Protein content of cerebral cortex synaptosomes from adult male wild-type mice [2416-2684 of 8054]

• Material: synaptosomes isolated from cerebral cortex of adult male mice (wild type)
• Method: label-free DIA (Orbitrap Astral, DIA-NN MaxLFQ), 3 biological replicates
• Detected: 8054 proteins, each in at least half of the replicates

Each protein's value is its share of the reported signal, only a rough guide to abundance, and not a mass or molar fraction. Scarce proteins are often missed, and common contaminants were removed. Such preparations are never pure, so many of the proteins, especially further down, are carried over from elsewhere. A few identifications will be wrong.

• Neural proliferation differentiation and control protein 1 (Npdc1) [Q64322]  36 ppm
• Brefeldin A-inhibited guanine nucleotide-exchange protein 1 (Arfgef1) [G3X9K3]  36 ppm
• Transmembrane protein 126A (Tmem126a) [Q9D8Y1]  36 ppm
• Transmembrane protein 161A (Tmem161a) [Q8VCA6]  36 ppm
• Eukaryotic translation initiation factor 3 subunit I (Eif3i) [Q9QZD9]  36 ppm
• WD repeat-containing protein 54 (Wdr54) [Q9R0D8]  36 ppm
• CAP-Gly domain-containing linker protein 1 (Clip1) [Q922J3]  36 ppm
• Cadherin-20 (Cdh20) [Q9Z0M3]  36 ppm
• Cyclin-dependent kinase-like 5 (Cdkl5) [Q3UTQ8]  36 ppm
• Serine/threonine-protein phosphatase 6 regulatory subunit 3 (Ppp6r3) [Q922D4]  36 ppm
• ATP-sensitive inward rectifier potassium channel 10 (Kcnj10) [Q9JM63]  36 ppm
• Receptor-type tyrosine-protein phosphatase F (Ptprf) [A2A8L5]  36 ppm
• mRNA cap guanine-N(7) methyltransferase (Rnmt) [Q9D0L8]  36 ppm
• Contactin-4 (Cntn4) [Q69Z26]  36 ppm
• Trafficking protein particle complex subunit 5 (Trappc5) [Q9CQA1]  35 ppm
• Importin subunit alpha-3 (Kpna4) [O35343]  35 ppm
• Afadin (Afdn) [Q9QZQ1]  35 ppm
• Carnitine O-palmitoyltransferase 1, liver isoform (Cpt1a) [P97742]  35 ppm
• Gamma-tubulin complex component 3 (Tubgcp3) [P58854]  35 ppm
• ATP-dependent RNA helicase DHX29 (Dhx29) [Q6PGC1]  35 ppm
• Translational activator of cytochrome c oxidase 1 (Taco1) [Q8K0Z7]  35 ppm
• NAC-alpha domain-containing protein 1 (Nacad) [Q5SWP3]  35 ppm
• Protein ERGIC-53 (Lman1) [Q9D0F3]  35 ppm
• Protein sprouty homolog 4 (Spry4) [Q9WTP2]  35 ppm
• Protein transport protein Sec61 subunit beta (Sec61b) [Q9CQS8]  35 ppm
• Brain-enriched guanylate kinase-associated protein (Begain) [Q68EF6]  35 ppm
• Dehydrogenase/reductase SDR family member 7B (Dhrs7b) [Q99J47]  35 ppm
• Serine/threonine-protein kinase STK11 (Stk11) [Q9WTK7]  35 ppm
• Cytohesin-2 (Cyth2) [P63034]  35 ppm
• Hematopoietic progenitor cell antigen CD34 (Cd34) [Q64314]  35 ppm
• Calumenin (Calu) [O35887]  35 ppm
• Phosphatidylinositol 3,4,5-trisphosphate 3-phosphatase and dual-specificity protein phosphatase PTEN (Pten) [O08586]  35 ppm
• Ethanolaminephosphotransferase 1 (Selenoi) [Q80TA1]  35 ppm
• Cytoglobin (Cygb) [Q9CX80]  35 ppm
• Eukaryotic translation initiation factor 3 subunit L (Eif3l) [Q8QZY1]  35 ppm
• Sarcosine dehydrogenase, mitochondrial (Sardh) [Q99LB7]  35 ppm
• CKLF-like MARVEL transmembrane domain-containing protein 4 (Cmtm4) [Q8CJ61]  35 ppm
• Lysosome membrane protein 2 (Scarb2) [O35114]  35 ppm
• Heterochromatin protein 1-binding protein 3 (Hp1bp3) [Q3TEA8]  35 ppm
• 2-aminoethanethiol dioxygenase (Ado) [Q6PDY2]  35 ppm
• UPF0606 protein KIAA1549 (Kiaa1549) [Q68FD9]  35 ppm
• Potassium voltage-gated channel subfamily KQT member 2 (Kcnq2) [Q9Z351]  35 ppm
• Transmembrane emp24 domain-containing protein 4 (Tmed4) [Q8R1V4]  35 ppm
• Inward rectifier potassium channel 4 (Kcnj4) [P52189]  35 ppm
• Protein phosphatase 1 regulatory subunit 29 (Elfn2) [Q68FM6]  35 ppm
• Activity-regulated cytoskeleton-associated protein (Arc) [Q9WV31]  35 ppm
• Mitochondrial peptide methionine sulfoxide reductase (Msra) [Q9D6Y7]  35 ppm
• Akap7  35 ppm
• Sarcolemmal membrane-associated protein (Slmap) [Q3URD3]  35 ppm
• Mitochondrial dynamics protein MID51 (Mief1) [Q8BGV8]  35 ppm
• Rho GTPase-activating protein 39 (Arhgap39) [P59281]  35 ppm
• Coronin-2A (Coro2a) [Q8C0P5]  35 ppm
• E3 ubiquitin-protein ligase HUWE1 (Huwe1) [Q7TMY8]  35 ppm
• SEC23-interacting protein (Sec23ip) [Q6NZC7]  35 ppm
• WD repeat domain phosphoinositide-interacting protein 2 (Wipi2) [Q80W47]  35 ppm
• Serine/threonine-protein phosphatase 2A 55 kDa regulatory subunit B delta isoform (Ppp2r2d) [Q925E7]  35 ppm
• ER membrane protein complex subunit 3 (Emc3) [Q99KI3]  35 ppm
• Tumor protein p53-inducible protein 11 (Trp53i11) [Q4QQM4]  34 ppm
• Lysophospholipid acyltransferase LPCAT4 (Lpcat4) [Q6NVG1]  34 ppm
• Coiled-coil domain-containing protein 136 (Ccdc136) [Q3TVA9]  34 ppm
• Nuclear protein localization protein 4 homolog (Nploc4) [P60670]  34 ppm
• Stromal cell-derived factor 2 (Sdf2) [Q9DCT5]  34 ppm
• RNA-binding protein FXR1 (Fxr1) [Q61584]  34 ppm
• Intermembrane lipid transfer protein VPS13C (Vps13c) [Q8BX70]  34 ppm
• Fatty acid CoA ligase Acsl3 (Acsl3) [Q9CZW4]  34 ppm
• Phosphatidylglycerophosphatase and protein-tyrosine phosphatase 1 (Ptpmt1) [Q66GT5]  34 ppm
• Centriole, cilia and spindle-associated protein (Ccsap) [Q8QZT2]  34 ppm
• Serine/threonine-protein kinase B-raf (Braf) [P28028]  34 ppm
• Coiled-coil-helix-coiled-coil-helix domain-containing protein 2 (Chchd2) [Q9D1L0]  34 ppm
• Protein O-GlcNAcase (Oga) [Q9EQQ9]  34 ppm
• Lrrc73  34 ppm
• Aladin (Aaas) [P58742]  34 ppm
• NFU1 iron-sulfur cluster scaffold homolog, mitochondrial (Nfu1) [Q9QZ23]  34 ppm
• BAG family molecular chaperone regulator 5 (Bag5) [Q8CI32]  34 ppm
• PiggyBac transposable element-derived protein 5 (Pgbd5) [D3YZI9]  34 ppm
• Golgi phosphoprotein 3 (Golph3) [Q9CRA5]  34 ppm
• Serine/threonine-protein phosphatase 6 regulatory ankyrin repeat subunit A (Ankrd28) [Q505D1]  34 ppm
• Phosphatidylinositol transfer protein beta isoform (Pitpnb) [P53811]  34 ppm
• SEC14 domain and spectrin repeat-containing protein 1 (Sestd1) [Q80UK0]  34 ppm
• RAC-gamma serine/threonine-protein kinase (Akt3) [Q9WUA6]  34 ppm
• Glutathione S-transferase Mu 7 (Gstm7) [Q80W21]  34 ppm
• N-terminal EF-hand calcium-binding protein 1 (Necab1) [Q8BG18]  34 ppm
• Centrosomal protein of 170 kDa protein B (Cep170b) [Q80U49]  34 ppm
• Synaptic vesicle 2-related protein (Svop) [Q8BFT9]  34 ppm
• TSC22 domain family protein 4 (Tsc22d4) [Q9EQN3]  34 ppm
• Palmitoyltransferase ZDHHC17 (Zdhhc17) [Q80TN5]  34 ppm
• Vitamin K epoxide reductase complex subunit 1-like protein 1 (Vkorc1l1) [Q6TEK5]  34 ppm
• Alpha-1-syntrophin (Snta1) [Q61234]  34 ppm
• Ras-related GTP-binding protein C (Rragc) [Q99K70]  34 ppm
• Myb-binding protein 1A (Mybbp1a) [Q7TPV4]  34 ppm
• Developmentally-regulated GTP-binding protein 2 (Drg2) [Q9QXB9]  34 ppm
• Leukocyte elastase inhibitor A (Serpinb1a) [Q9D154]  33 ppm
• MICOS complex subunit Mic27 (Apool) [Q78IK4]  33 ppm
• Pyruvate dehydrogenase phosphatase regulatory subunit, mitochondrial (Pdpr) [Q7TSQ8]  33 ppm
• Lysosomal cobalamin transport escort protein LMBD1 (Lmbrd1) [Q8K0B2]  33 ppm
• Putative phospholipase B-like 2 (Plbd2) [Q3TCN2]  33 ppm
• 55 kDa erythrocyte membrane protein (Mpp1) [P70290]  33 ppm
• Serine/threonine-protein phosphatase 6 regulatory subunit 2 (Ppp6r2) [Q8R3Q2]  33 ppm
• Ral GTPase-activating protein subunit alpha-1 (Ralgapa1) [Q6GYP7]  33 ppm
• Contactin-associated protein-like 4 (Cntnap4) [Q99P47]  33 ppm
• WD repeat-containing protein 82 (Wdr82) [Q8BFQ4]  33 ppm
• Regulator of nonsense transcripts 1 (Upf1) [Q9EPU0]  33 ppm
• GPI-anchor transamidase component PIGT (Pigt) [Q8BXQ2]  33 ppm
• NEDD8-activating enzyme E1 catalytic subunit (Uba3) [Q8C878]  33 ppm
• Small ribosomal subunit protein uS9m (Mrps9) [Q9D7N3]  33 ppm
• Diacylglycerol kinase theta (Dgkq) [Q6P5E8]  33 ppm
• Transmembrane protein 160 (Tmem160) [Q9D938]  33 ppm
• Electroneutral sodium bicarbonate exchanger 1 (Slc4a8) [Q8JZR6]  33 ppm
• Retinaldehyde-binding protein 1 (Rlbp1) [Q9Z275]  33 ppm
• Scaffold attachment factor B1 (Safb) [D3YXK2]  33 ppm
• LRP chaperone MESD (Mesd) [Q9ERE7]  33 ppm
• Ras-related protein Rab-27B (Rab27b) [Q99P58]  33 ppm
• Prolyl endopeptidase-like (Prepl) [Q8C167]  33 ppm
• E3 ubiquitin-protein ligase CHIP (Stub1) [Q9WUD1]  33 ppm
• Mpv17-like protein (Mpv17l) [Q99MS3]  33 ppm
• Mitochondrial-processing peptidase subunit beta (Pmpcb) [Q9CXT8]  33 ppm
• Protein FAM136A (Fam136a) [Q9CR98]  33 ppm
• GDP-D-glucose phosphorylase 1 (Gdpgp1) [Q3TLS3]  33 ppm
• FUN14 domain-containing protein 2 (Fundc2) [Q9D6K8]  33 ppm
• E3 ubiquitin-protein ligase AMFR (Amfr) [Q9R049]  33 ppm
• NACHT and WD repeat domain-containing protein 2 (Nwd2) [Q6P5U7]  33 ppm
• Amyloid beta precursor like protein 1 (Aplp1) [Q03157]  33 ppm
• Transmembrane protein 223 (Tmem223) [Q9CQE2]  33 ppm
• Serum paraoxonase/arylesterase 2 (Pon2) [Q62086]  33 ppm
• Caspase-3 (Casp3) [P70677]  33 ppm
• Membrane protein MLC1 (Mlc1) [Q8VHK5]  33 ppm
• Mitochondrial potassium channel ATP-binding subunit (Abcb8) [Q9CXJ4]  33 ppm
• Zinc phosphodiesterase ELAC protein 2 (Elac2) [Q80Y81]  33 ppm
• Malonyl-CoA decarboxylase, mitochondrial (Mlycd) [Q99J39]  33 ppm
• Alpha-1-antitrypsin 1-5 (Serpina1e) [Q00898]  33 ppm
• Raftlin-2 (Rftn2) [Q8CHX7]  33 ppm
• DEP domain-containing mTOR-interacting protein (Deptor) [Q570Y9]  32 ppm
• CDP-diacylglycerol--glycerol-3-phosphate 3-phosphatidyltransferase, mitochondrial (Pgs1) [Q8BHF7]  32 ppm
• Splicing regulator ARVCF (Arvcf) [P98203]  32 ppm
• Leucine-rich repeat-containing protein 4B (Lrrc4b) [P0C192]  32 ppm
• Phosducin-like protein 3 (Pdcl3) [Q8BVF2]  32 ppm
• Vacuolar protein sorting-associated protein 16 homolog (Vps16) [Q920Q4]  32 ppm
• Eukaryotic translation initiation factor 3 subunit E (Eif3e) [P60229]  32 ppm
• Translin-associated protein X (Tsnax) [Q9QZE7]  32 ppm
• Large ribosomal subunit protein uL18m (Mrpl18) [Q9CQL5]  32 ppm
• VPS10 domain-containing receptor SorCS3 (Sorcs3) [Q8VI51]  32 ppm
• Sodium channel regulatory subunit beta-4 (Scn4b) [Q7M729]  32 ppm
• ATP synthase mitochondrial F1 complex assembly factor 1 (Atpaf1) [Q811I0]  32 ppm
• Carboxypeptidase M (Cpm) [Q80V42]  32 ppm
• Peflin (Pef1) [Q8BFY6]  32 ppm
• E3 ubiquitin-protein ligase HECW2 (Hecw2) [Q6I6G8]  32 ppm
• Protein phosphatase 1 regulatory subunit 12A (Ppp1r12a) [Q9DBR7]  32 ppm
• Complexin-1 (Cplx1) [P63040]  32 ppm
• ADP-ribosylation factor-like protein 1 (Arl1) [P61211]  32 ppm
• CKLF-like MARVEL transmembrane domain-containing protein 5 (Cmtm5) [Q9D6G9]  32 ppm
• Glucosamine-6-phosphate deaminase 1 (Gnpda1) [O88958]  32 ppm
• Regulator of G-protein signaling 14 (Rgs14) [P97492]  32 ppm
• Kv channel-interacting protein 4 (Kcnip4) [Q6PHZ8]  32 ppm
• Chitinase domain-containing protein 1 (Chid1) [Q922Q9]  32 ppm
• Metabotropic glutamate receptor 7 (Grm7) [Q68ED2]  32 ppm
• E3 ubiquitin-protein ligase CBL (Cbl) [P22682]  32 ppm
• Ubiquitin thioesterase otulin (Otulin) [Q3UCV8]  32 ppm
• DNA-directed RNA polymerase II subunit RPB3 (Polr2c) [P97760]  32 ppm
• Elongation factor G, mitochondrial (Gfm1) [Q8K0D5]  32 ppm
• Myotubularin-related protein 12 (Mtmr12) [Q80TA6]  32 ppm
• GPI-anchor transamidase (Pigk) [Q9CXY9]  32 ppm
• Disheveled-associated activator of morphogenesis 1 (Daam1) [Q8BPM0]  32 ppm
• N-terminal EF-hand calcium-binding protein 2 (Necab2) [Q91ZP9]  32 ppm
• Fibronectin type III and SPRY domain-containing protein 1 (Fsd1) [Q7TPM6]  32 ppm
• Tyrosine 3-monooxygenase (Th) [P24529]  32 ppm
• Phosphatidylserine decarboxylase proenzyme, mitochondrial (Pisd) [Q8BSF4]  32 ppm
• Probable phospholipid-transporting ATPase IIA (Atp9a) [O70228]  32 ppm
• ADP-ribosylation factor-like protein 15 (Arl15) [Q8BGR6]  32 ppm
• Ceramide kinase (Cerk) [Q8K4Q7]  32 ppm
• Heterogeneous nuclear ribonucleoprotein U-like protein 2 (Hnrnpul2) [Q00PI9]  32 ppm
• Importin subunit alpha-7 (Kpna6) [O35345]  32 ppm
• Diacylglycerol lipase-alpha (Dagla) [Q6WQJ1]  32 ppm
• Coronin-7 (Coro7) [Q9D2V7]  32 ppm
• Emerin (Emd) [O08579]  32 ppm
• Protein numb homolog (Numb) [Q9QZS3]  31 ppm
• Omega-amidase NIT2 (Nit2) [Q9JHW2]  31 ppm
• Cystine/glutamate transporter (Slc7a11) [Q9WTR6]  31 ppm
• Potassium voltage-gated channel subfamily B member 2 (Kcnb2) [A6H8H5]  31 ppm
• Syntaxin-6 (Stx6) [Q9JKK1]  31 ppm
• Large ribosomal subunit protein bL27m (Mrpl27) [Q99N92]  31 ppm
• Oxygen-dependent coproporphyrinogen-III oxidase, mitochondrial (Cpox) [P36552]  31 ppm
• FAS-associated factor 1 (Faf1) [P54731]  31 ppm
• RNA-binding protein Ro60 (RO60) [O08848]  31 ppm
• Striatin-interacting protein 1 (Strip1) [Q8C079]  31 ppm
• Tudor and KH domain-containing protein (Tdrkh) [Q80VL1]  31 ppm
• PITH domain-containing protein 1 (Pithd1) [Q8BWR2]  31 ppm
• Fat1  31 ppm
• Phosphatidylserine synthase 1 (Ptdss1) [Q99LH2]  31 ppm
• Eukaryotic translation initiation factor 3 subunit J-A (Eif3j1) [Q3UGC7]  31 ppm
• G protein-activated inward rectifier potassium channel 2 (Kcnj6) [P48542]  31 ppm
• Adenylosuccinate synthetase isozyme 1 (Adss1) [P28650]  31 ppm
• Neuroserpin (Serpini1) [O35684]  31 ppm
• Rabankyrin-5 (Ankfy1) [Q810B6]  31 ppm
• Sec1 family domain-containing protein 1 (Scfd1) [Q8BRF7]  31 ppm
• Methylthioribose-1-phosphate isomerase (Mri1) [Q9CQT1]  31 ppm
• Eukaryotic translation initiation factor 4E type 2 (Eif4e2) [Q8BMB3]  31 ppm
• G protein-activated inward rectifier potassium channel 3 (Kcnj9) [P48543]  31 ppm
• m-AAA protease-interacting protein 1, mitochondrial (Maip1) [Q8BHE8]  31 ppm
• RING finger protein 11 (Rnf11) [Q9QYK7]  31 ppm
• Iron-sulfur cluster assembly 1 homolog, mitochondrial (Isca1) [Q9D924]  31 ppm
• Cadherin-10 (Cdh10) [P70408]  31 ppm
• Leucyl-cystinyl aminopeptidase (Lnpep) [Q8C129]  31 ppm
• ADP-ribose glycohydrolase MACROD2 (Macrod2) [Q3UYG8]  31 ppm
• Ufm1-specific protease 2 (Ufsp2) [Q99K23]  31 ppm
• NADH dehydrogenase [ubiquinone] flavoprotein 3, mitochondrial (Ndufv3) [Q8BK30]  31 ppm
• Phosphoinositide 3-kinase regulatory subunit 4 (Pik3r4) [Q8VD65]  31 ppm
• E3 ubiquitin-protein ligase RBX1 (Rbx1) [P62878]  31 ppm
• BMP/retinoic acid-inducible neural-specific protein 2 (Brinp2) [Q6DFY8]  31 ppm
• Serine/threonine-protein phosphatase 6 regulatory subunit 1 (Ppp6r1) [Q7TSI3]  31 ppm
• Protein deacetylase HDAC6 (Hdac6) [Q9Z2V5]  31 ppm
• YTH domain-containing family protein 3 (Ythdf3) [Q8BYK6]  31 ppm
• Ras-related protein Ral-B (Ralb) [Q9JIW9]  31 ppm
• Embigin (Emb) [P21995]  31 ppm
• Voltage-dependent L-type calcium channel subunit beta-1 (Cacnb1) [Q8R3Z5]  31 ppm
• Voltage-dependent L-type calcium channel subunit alpha-1C (Cacna1c) [Q01815]  31 ppm
• 2900026A02Rik  31 ppm
• Eukaryotic peptide chain release factor subunit 1 (Etf1) [Q8BWY3]  31 ppm
• Microtubule-associated protein 1S (Map1s) [Q8C052]  31 ppm
• WD repeat-containing protein 48 (Wdr48) [Q8BH57]  31 ppm
• Transmembrane protein 132D (Tmem132d) [Q76HP3]  31 ppm
• Kif13b  30 ppm
• Peptidyl-glycine alpha-amidating monooxygenase (Pam) [P97467]  30 ppm
• Eukaryotic translation initiation factor 3 subunit K (Eif3k) [Q9DBZ5]  30 ppm
• Vacuolar protein-sorting-associated protein 36 (Vps36) [Q91XD6]  30 ppm
• Transferrin receptor protein 1 (Tfrc) [Q62351]  30 ppm
• Reticulocalbin-2 (Rcn2) [Q8BP92]  30 ppm
• Sodium/hydrogen exchanger 6 (Slc9a6) [A1L3P4]  30 ppm
• Thymidylate kinase (Dtymk) [P97930]  30 ppm
• 7-dehydrocholesterol reductase (Dhcr7) [O88455]  30 ppm
• Ragulator complex protein LAMTOR1 (Lamtor1) [Q9CQ22]  30 ppm
• Magnesium-dependent phosphatase 1 (Mdp1) [Q9D967]  30 ppm
• Ras-related protein Rap-2c (Rap2c) [Q8BU31]  30 ppm
• Rho GTPase-activating protein 10 (Arhgap10) [Q6Y5D8]  30 ppm
• Dynactin subunit 5 (Dctn5) [Q9QZB9]  30 ppm
• IST1 homolog (Ist1) [Q9CX00]  30 ppm
• Gamma-aminobutyric acid receptor-associated protein-like 1 (Gabarapl1) [Q8R3R8]  30 ppm
• Ubiquitin carboxyl-terminal hydrolase MINDY-2 (Mindy2) [Q6PDI6]  30 ppm
• Vesicular integral-membrane protein VIP36 (Lman2) [Q9DBH5]  30 ppm
• Threonine--tRNA ligase 2, cytoplasmic (Tars3) [Q8BLY2]  30 ppm
• Sortilin-related receptor (Sorl1) [O88307]  30 ppm
• Proton myo-inositol cotransporter (Slc2a13) [Q3UHK1]  30 ppm
• Fructose-2,6-bisphosphatase TIGAR (Tigar) [Q8BZA9]  30 ppm
• Teneurin-4 (Tenm4) [Q3UHK6]  30 ppm
• ATPase inhibitor, mitochondrial (Atp5if1) [O35143]  30 ppm
• Phosphatidylinositol-3,5-bisphosphate 3-phosphatase MTMR2 (Mtmr2) [Q9Z2D1]  30 ppm
• GPI-anchor transamidase component PIGS (Pigs) [Q6PD26]  30 ppm
• Nucleolar transcription factor 1 (Ubtf) [P25976]  30 ppm
• Germ cell-specific gene 1-like protein (Gsg1l) [D3Z7H4]  30 ppm
• Myelin expression factor 2 (Myef2) [Q8C854]  30 ppm
• mRNA (2'-O-methyladenosine-N(6)-)-methyltransferase (Pcif1) [P59114]  30 ppm
• Cyclin-dependent kinase 14 (Cdk14) [O35495]  30 ppm
• H(+)/Cl(-) exchange transporter 4 (Clcn4) [Q61418]  30 ppm
• Eukaryotic translation initiation factor 5B (Eif5b) [Q05D44]  30 ppm
• Protein angel homolog 2 (Angel2) [Q8K1C0]  30 ppm
• Calponin-3 (Cnn3) [Q9DAW9]  30 ppm
• Plexin-C1 (Plxnc1) [Q9QZC2]  30 ppm
• BMP/retinoic acid-inducible neural-specific protein 3 (Brinp3) [Q499E0]  30 ppm
• Interleukin-1 receptor accessory protein-like 1 (Il1rapl1) [P59823]  29 ppm
• Trafficking protein particle complex subunit 14 (Trappc14) [Q3UTZ3]  29 ppm
• Syntaxin-8 (Stx8) [O88983]  29 ppm
• C-Jun-amino-terminal kinase-interacting protein 4 (Spag9) [Q58A65]  29 ppm
• Receptor-type tyrosine-protein phosphatase T (Ptprt) [Q99M80]  29 ppm
• Ubiquitin-protein ligase E3A (Ube3a) [O08759]  29 ppm
• Tubulin-specific chaperone D (Tbcd) [Q8BYA0]  29 ppm
• ADP-ribosylhydrolase ARH1 (Adprh) [P54923]  29 ppm
• Transmembrane protein 240 (Tmem240) [B2RWJ3]  29 ppm
• Rho GTPase-activating protein 35 (Arhgap35) [Q91YM2]  29 ppm
• CTP synthase 1 (Ctps1) [P70698]  29 ppm
• Small ribosomal subunit protein mS33 (Mrps33) [Q9D2R8]  29 ppm